Dmel\CG32195 – Uncharacterized protein, isoform A, Drosophila melanogaster

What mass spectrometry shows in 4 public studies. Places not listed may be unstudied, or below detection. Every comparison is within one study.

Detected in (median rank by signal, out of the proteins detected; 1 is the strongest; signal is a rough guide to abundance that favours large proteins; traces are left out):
- prepupa  rank 4300 of 6900 (1 study)

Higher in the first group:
- POLγ exonuclease-deficient mtDNA mutator vs tamas wild-type control, in fat body of third instar Drosophila melanogaster larvae: 3.5-fold (n=4)
- P. entomophila infection (6 h) vs uninfected, in dissected guts of adult male Drosophila melanogaster: 1.5-fold (n=5)
- P. entomophila infection (16 h) vs uninfected, in dissected guts of adult female Drosophila melanogaster: 1.7-fold (n=5)

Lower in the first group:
- salm knockdown vs wild type, in indirect flight muscles of adult Drosophila melanogaster: 2.7-fold (n=2)